Had2 – Beta hydroxy acid dehydrogenase 2, Drosophila melanogaster

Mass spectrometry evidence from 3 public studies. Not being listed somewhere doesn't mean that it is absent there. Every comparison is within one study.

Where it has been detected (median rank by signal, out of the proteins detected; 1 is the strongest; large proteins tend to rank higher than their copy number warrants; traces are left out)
prepupa [rank 1600 of 6900 (1 study)]
flight muscle [rank 1400 of 2200 (1 study)]
larva [rank 2200 of 5100 (2 studies, 1400 to 3100)]

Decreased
POLγ exonuclease-deficient mtDNA mutator vs tamas wild-type control — fat body of third instar Drosophila melanogaster larvae — 2.2× (n=4)